**Staphylococcus aureus SAOUHSC_00726 – AHS1 domain-containing protein**

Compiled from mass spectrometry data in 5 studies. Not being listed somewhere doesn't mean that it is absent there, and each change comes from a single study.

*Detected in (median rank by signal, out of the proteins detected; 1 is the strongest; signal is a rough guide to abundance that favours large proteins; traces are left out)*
- cultured cells | #940 of 1600 (4 studies, 780 to 1100)

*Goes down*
- monensin-resistant mutant 2 vs susceptible parent strain, in Staphylococcus aureus USA300 JE2 strains grown in Mueller-Hinton broth: 1.4× (n=2)
- monensin-resistant mutant 3 vs susceptible parent strain, in Staphylococcus aureus USA300 JE2 strains grown in Mueller-Hinton broth: 1.4× (n=2)
- monensin-resistant mutant 4 vs susceptible parent strain, in Staphylococcus aureus USA300 JE2 strains grown in Mueller-Hinton broth: 1.5× (n=2)